## pydX, dihydrouracil dehydrogenase (NAD(+)) in Pseudomonas putida [Q88FQ1]

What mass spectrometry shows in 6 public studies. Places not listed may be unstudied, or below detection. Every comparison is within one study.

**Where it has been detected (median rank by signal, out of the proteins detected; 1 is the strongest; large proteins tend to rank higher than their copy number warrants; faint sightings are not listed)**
• cultured cells: no. 170 of 2300 (6 studies, 15 to 860)

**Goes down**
• L-malate added to D-alanine vs D-alanine alone — engineered Pseudomonas putida KT2440 strain grown in M9 minimal medium — 1.9-fold (n=3)
• p-coumarate added to D-alanine and L-malate vs D-alanine and L-malate alone — engineered Pseudomonas putida KT2440 strain grown in M9 minimal medium — 2.5-fold (n=3)
• isoprenol vs no isoprenol — Pseudomonas putida KT2440 strain HGL0496 cultured in M9 glucose medium — 37-fold (n=3)
• isoprenol vs no isoprenol — Pseudomonas putida KT2440 strain HGL0500 cultured in M9 glucose medium — 41-fold (n=3)
• isoprenol vs no isoprenol — Pseudomonas putida KT2440 strain HGL0638 cultured in M9 glucose medium — 39-fold (n=3)
• isoprenol vs no isoprenol — Pseudomonas putida KT2440 strain HGL0640 cultured in M9 glucose medium — 7.5-fold (n=3)
• 30 mM NaF vs no NaF in PP_3125 deletion — Pseudomonas putida KT2440 cells in early exponential growth — 1.7-fold (n=3)